**Oryza sativa Os07g0695800 – oxoglutarate dehydrogenase (succinyl-transferring)**

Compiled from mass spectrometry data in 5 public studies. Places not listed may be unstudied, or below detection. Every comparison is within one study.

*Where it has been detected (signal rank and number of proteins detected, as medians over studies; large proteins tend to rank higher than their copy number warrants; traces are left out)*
  leaf: #1200 of 7500 (3 studies, 290 to 2300)
  shoot: #960 of 4300 (1 study)
  shoot (Oryza sativa with Rhizoctonia solani): #960 of 4300 (1 study)
  seed: #1400 of 6000 (1 study)
  seedling: #1900 of 4200 (1 study)